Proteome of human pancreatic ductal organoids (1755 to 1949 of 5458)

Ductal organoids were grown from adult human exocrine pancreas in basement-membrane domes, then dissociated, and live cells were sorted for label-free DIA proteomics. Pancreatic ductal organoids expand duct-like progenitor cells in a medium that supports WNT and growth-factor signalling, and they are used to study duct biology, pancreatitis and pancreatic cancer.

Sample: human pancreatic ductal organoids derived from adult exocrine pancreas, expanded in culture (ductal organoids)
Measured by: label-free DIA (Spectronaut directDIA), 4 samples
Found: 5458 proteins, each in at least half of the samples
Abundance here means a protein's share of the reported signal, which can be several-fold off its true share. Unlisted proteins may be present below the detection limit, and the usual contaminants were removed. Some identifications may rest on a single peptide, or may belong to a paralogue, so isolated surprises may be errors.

C11orf54 (Ester hydrolase C11orf54): 88 ppm; SHTN1 (Shootin-1): 88 ppm; RELA (Transcription factor p65): 88 ppm; GSPT2 (Eukaryotic peptide chain release factor GTP-binding subunit ERF3B): 88 ppm; CYRIB (CYFIP-related Rac1 interactor B): 88 ppm; STXBP2 (Syntaxin-binding protein 2): 88 ppm; PODXL (Podocalyxin): 88 ppm; PNPO (Pyridoxine-5'-phosphate oxidase): 87 ppm; PRKCD (Protein kinase C delta type): 87 ppm; PIGK (GPI-anchor transamidase): 87 ppm; TOMM70 (Mitochondrial import receptor subunit TOM70): 87 ppm; ENY2 (Transcription and mRNA export factor ENY2): 87 ppm; RRS1 (Ribosome biogenesis regulatory protein homolog): 87 ppm; PITPNB (Phosphatidylinositol transfer protein beta isoform): 87 ppm; ECM1 (Extracellular matrix protein 1): 87 ppm; QDPR (Dihydropteridine reductase): 87 ppm; PCCB (Propionyl-CoA carboxylase beta chain, mitochondrial): 87 ppm; IPO9 (Importin-9): 87 ppm; H1-2 (Histone H1.2): 87 ppm; ATP6V1A (V-type proton ATPase catalytic subunit A): 87 ppm; UTP4 (U3 small nucleolar RNA-associated protein 4 homolog): 87 ppm; ATAD3B (ATPase family AAA domain-containing protein 3B): 87 ppm; MAGT1 (Dolichyl-diphosphooligosaccharide--protein glycosyltransferase subunit MAGT1): 87 ppm.
TAF15 (TATA-binding protein-associated factor 2N): 87 ppm; ZNF326 (DBIRD complex subunit ZNF326): 87 ppm; SF3A3 (Splicing factor 3A subunit 3): 87 ppm; RAB3GAP2 (Rab3 GTPase-activating protein non-catalytic subunit): 87 ppm; SUMF2 (Inactive C-alpha-formylglycine-generating enzyme 2): 86 ppm; CBFB (Core-binding factor subunit beta): 86 ppm; ARHGEF16 (Rho guanine nucleotide exchange factor 16): 86 ppm; TRIP13 (Pachytene checkpoint protein 2 homolog): 86 ppm; GDPGP1 (GDP-D-glucose phosphorylase 1): 86 ppm; ATP6AP2 (Renin receptor): 86 ppm; CTBP2 (C-terminal-binding protein 2): 86 ppm; RBX1 (E3 ubiquitin-protein ligase RBX1): 86 ppm; NCBP3 (Nuclear cap-binding protein subunit 3): 86 ppm; SYTL1 (Synaptotagmin-like protein 1): 86 ppm; MICU1 (Calcium uptake protein 1, mitochondrial): 86 ppm; HSPA2 (Heat shock-related 70 kDa protein 2): 86 ppm; PSME3 (Proteasome activator complex subunit 3): 86 ppm; PPP1R7 (Protein phosphatase 1 regulatory subunit 7): 86 ppm; HEATR1 (HEAT repeat-containing protein 1): 86 ppm; MYG1 (MYG1 exonuclease): 85 ppm; PFDN6 (Prefoldin subunit 6): 85 ppm; IGBP1 (Immunoglobulin-binding protein 1): 85 ppm; NCEH1 (Neutral cholesterol ester hydrolase 1): 85 ppm.
SUPT6H (Transcription elongation factor SPT6): 85 ppm; PCYT2 (Ethanolamine-phosphate cytidylyltransferase): 85 ppm; SCAMP1 (Secretory carrier-associated membrane protein 1): 85 ppm; MCM4 (DNA replication licensing factor MCM4): 85 ppm; COPS5 (COP9 signalosome complex subunit 5): 85 ppm; TRMT112 (Multifunctional methyltransferase subunit TRM112-like protein): 85 ppm; PRPS2 (Ribose-phosphate pyrophosphokinase 2): 85 ppm; ADSL (Adenylosuccinate lyase): 85 ppm; ENAH (Protein enabled homolog): 85 ppm; ATG3 (Ubiquitin-like-conjugating enzyme ATG3): 84 ppm; MRPL38 (Large ribosomal subunit protein mL38): 84 ppm; MYOF (Myoferlin): 84 ppm; UROD (Uroporphyrinogen decarboxylase): 84 ppm; RAB6B (Ras-related protein Rab-6B): 84 ppm; TIPRL (TIP41-like protein): 84 ppm; UMPS (Uridine 5'-monophosphate synthase): 84 ppm; FAF1 (FAS-associated factor 1): 84 ppm; GPAA1 (GPI-anchor transamidase component GPAA1): 84 ppm; CARHSP1 (Calcium-regulated heat-stable protein 1): 84 ppm; LGALS3BP (Galectin-3-binding protein): 84 ppm; DECR2 (Peroxisomal 2,4-dienoyl-CoA reductase [(3E)-enoyl-CoA-producing]): 84 ppm; RAB4A (Ras-related protein Rab-4A): 83 ppm; MGAT2 (Alpha-1,6-mannosyl-glycoprotein 2-beta-N-acetylglucosaminyltransferase): 83 ppm.
TIMM10 (Mitochondrial import inner membrane translocase subunit Tim10): 83 ppm; MAVS (Mitochondrial antiviral-signaling protein): 83 ppm; TSR1 (Pre-rRNA-processing protein TSR1 homolog): 83 ppm; AHNAK2 (Protein AHNAK2): 83 ppm; HSPB1 (Heat shock protein beta-1): 83 ppm; LPCAT1 (Lysophosphatidylcholine acyltransferase 1): 83 ppm; UXS1 (UDP-glucuronic acid decarboxylase 1): 83 ppm; CASP3 (Caspase-3): 83 ppm; MAP7 (Ensconsin): 83 ppm; PIP4K2C (Phosphatidylinositol 5-phosphate 4-kinase type-2 gamma): 83 ppm; NDUFB3 (NADH dehydrogenase [ubiquinone] 1 beta subcomplex subunit 3): 83 ppm; LAMTOR2 (Ragulator complex protein LAMTOR2): 83 ppm; PLXNB2 (Plexin-B2): 82 ppm; NIT1 (Deaminated glutathione amidase): 82 ppm; SCAMP4 (Secretory carrier-associated membrane protein 4): 82 ppm; FXYD2 (Sodium/potassium-transporting ATPase subunit gamma): 82 ppm; GLG1 (Golgi apparatus protein 1): 82 ppm; TIMM13 (Mitochondrial import inner membrane translocase subunit Tim13): 82 ppm; MSH5 (MutS protein homolog 5): 82 ppm; KDM3B (Lysine-specific demethylase 3B): 82 ppm; FER1L6 (Fer-1-like protein 6): 82 ppm; EHBP1 (EH domain-binding protein 1): 82 ppm; ICMT (Protein-S-isoprenylcysteine O-methyltransferase): 81 ppm.
NDUFA6 (NADH dehydrogenase [ubiquinone] 1 alpha subcomplex subunit 6): 81 ppm; FKBP9 (Peptidyl-prolyl cis-trans isomerase FKBP9): 81 ppm; ATP6V1G1 (V-type proton ATPase subunit G 1): 81 ppm; EXOSC10 (Exosome complex component 10): 81 ppm; NDUFB6 (NADH dehydrogenase [ubiquinone] 1 beta subcomplex subunit 6): 81 ppm; GBA1 (Lysosomal acid glucosylceramidase): 81 ppm; RTCA (RNA 3'-terminal phosphate cyclase): 81 ppm; CLUH (Clustered mitochondria protein homolog): 81 ppm; FXR1 (RNA-binding protein FXR1): 81 ppm; SELENOF (Selenoprotein F): 81 ppm; PPT1 (Palmitoyl-protein thioesterase 1): 81 ppm; WASL (Actin nucleation-promoting factor WASL): 80 ppm; SDHD (Succinate dehydrogenase [ubiquinone] cytochrome b small subunit, mitochondrial): 80 ppm; TBCD (Tubulin-specific chaperone D): 80 ppm; SRPRA (Signal recognition particle receptor subunit alpha): 80 ppm; PAXX (Protein PAXX): 80 ppm; MCU (Calcium uniporter protein, mitochondrial): 80 ppm; CYB5R1 (NADH-cytochrome b5 reductase 1): 80 ppm; PRC1 (Protein regulator of cytokinesis 1): 80 ppm; SNRPF (Small nuclear ribonucleoprotein F): 80 ppm; CDK1 (Cyclin-dependent kinase 1): 80 ppm; NCAPG (Condensin complex subunit 3): 80 ppm; SCO1 (Protein SCO1 homolog, mitochondrial): 80 ppm.
SERPINB9 (Serpin B9): 80 ppm; NECAP1 (Adaptin ear-binding coat-associated protein 1): 80 ppm; NUBP1 (Cytosolic Fe-S cluster assembly factor NUBP1): 80 ppm; DYNLL2 (Dynein light chain 2, cytoplasmic): 80 ppm; DUSP23 (Dual specificity protein phosphatase 23): 80 ppm; PM20D2 (Xaa-Arg dipeptidase): 80 ppm; HEBP2 (Heme-binding protein 2): 80 ppm; HEXA (Beta-hexosaminidase subunit alpha): 79 ppm; BCAT1 (Branched-chain-amino-acid aminotransferase, cytosolic): 79 ppm; STAU1 (Double-stranded RNA-binding protein Staufen homolog 1): 79 ppm; BCAS2 (Pre-mRNA-splicing factor SPF27): 79 ppm; DDX50 (ATP-dependent RNA helicase DDX50): 79 ppm; PLEK2 (Pleckstrin-2): 79 ppm; MRPS22 (Small ribosomal subunit protein mS22): 79 ppm; SEC24D (Protein transport protein Sec24D): 79 ppm; SRSF11 (Serine/arginine-rich splicing factor 11): 79 ppm; DDX39B (Spliceosome RNA helicase DDX39B): 79 ppm; DNAJC8 (DnaJ homolog subfamily C member 8): 79 ppm; CRYL1 (Lambda-crystallin homolog): 79 ppm; TAX1BP3 (Tax1-binding protein 3): 79 ppm; NDUFAF7 (Protein arginine methyltransferase NDUFAF7, mitochondrial): 79 ppm; TMPRSS4 (Transmembrane protease serine 4): 79 ppm; COPS3 (COP9 signalosome complex subunit 3): 79 ppm.
RALB (Ras-related protein Ral-B): 79 ppm; CCDC6 (Coiled-coil domain-containing protein 6): 79 ppm; LSM7 (U6 snRNA-associated Sm-like protein LSm7): 79 ppm; PYCARD (Apoptosis-associated speck-like protein containing a CARD): 79 ppm; EMC6 (ER membrane protein complex subunit 6): 79 ppm; IMP3 (U3 small nucleolar ribonucleoprotein protein IMP3): 79 ppm; TOM1L1 (TOM1-like protein 1): 79 ppm; MCM6 (DNA replication licensing factor MCM6): 78 ppm; TBL1XR1 (F-box-like/WD repeat-containing protein TBL1XR1): 78 ppm; ZC3HAV1 (Zinc finger CCCH-type antiviral protein 1): 78 ppm; TBC1D4 (TBC1 domain family member 4): 78 ppm; SULT1C2 (Sulfotransferase 1C2): 78 ppm; TMEM126A (Transmembrane protein 126A): 78 ppm; NDUFB5 (NADH dehydrogenase [ubiquinone] 1 beta subcomplex subunit 5, mitochondrial): 78 ppm; PRRC1 (Protein PRRC1): 78 ppm; ATP5MJ (ATP synthase F(0) complex subunit j, mitochondrial): 78 ppm; DNAJA1 (DnaJ homolog subfamily A member 1): 78 ppm; EIF2B5 (Translation initiation factor eIF2B subunit epsilon): 78 ppm; SARS2 (Serine--tRNA ligase, mitochondrial): 78 ppm; CSTF1 (Cleavage stimulation factor subunit 1): 78 ppm; ARL2 (ADP-ribosylation factor-like protein 2): 78 ppm; TRAPPC3 (Trafficking protein particle complex subunit 3): 78 ppm; EHHADH (Peroxisomal bifunctional enzyme): 78 ppm.
SET (Protein SET): 78 ppm; RAPH1 (Ras-associated and pleckstrin homology domains-containing protein 1): 78 ppm; CREB1 (Cyclic AMP-responsive element-binding protein 1): 78 ppm; CRYBG1 (Beta/gamma crystallin domain-containing protein 1): 78 ppm; DAP3 (Small ribosomal subunit protein mS29): 78 ppm; HSPA4L (Heat shock 70 kDa protein 4L): 78 ppm; VMP1 (Vacuole membrane protein 1): 78 ppm; ATP2B1 (Plasma membrane calcium-transporting ATPase 1): 77 ppm; MAP2K2 (Dual specificity mitogen-activated protein kinase kinase 2): 77 ppm; DTD1 (D-aminoacyl-tRNA deacylase 1): 77 ppm; SRP72 (Signal recognition particle subunit SRP72): 77 ppm; HMGN1 (Non-histone chromosomal protein HMG-14): 77 ppm; GDI1 (Rab GDP dissociation inhibitor alpha): 77 ppm; NPC1 (NPC intracellular cholesterol transporter 1): 77 ppm; PRRC2C (Protein PRRC2C): 77 ppm; HIP1R (Huntingtin-interacting protein 1-related protein): 77 ppm; IRGQ (Immunity-related GTPase family Q protein): 77 ppm; ATAD3A (ATPase family AAA domain-containing protein 3A): 77 ppm; EBNA1BP2 (Probable rRNA-processing protein EBP2): 77 ppm; CGN (Cingulin): 77 ppm; MAPK14 (Mitogen-activated protein kinase 14): 77 ppm; ALG8 (Dolichyl pyrophosphate Glc1Man9GlcNAc2 alpha-1,3-glucosyltransferase): 77 ppm; FAM171A1 (Protein FAM171A1): 77 ppm.
SAE1 (SUMO-activating enzyme subunit 1): 77 ppm; PPAT (Amidophosphoribosyltransferase): 77 ppm; ASMTL (Probable bifunctional dTTP/UTP pyrophosphatase/methyltransferase protein): 77 ppm; HERC4 (Probable E3 ubiquitin-protein ligase HERC4): 77 ppm; GNA13 (Guanine nucleotide-binding protein subunit alpha-13): 77 ppm; DOP1B (Protein DOP1B): 77 ppm; EMC1 (ER membrane protein complex subunit 1): 77 ppm; GYG1 (Glycogenin-1): 77 ppm; FADS2 (Acyl-CoA 6-desaturase): 77 ppm; SNAP23 (Synaptosomal-associated protein 23): 77 ppm; NHP2 (H/ACA ribonucleoprotein complex subunit 2): 77 ppm.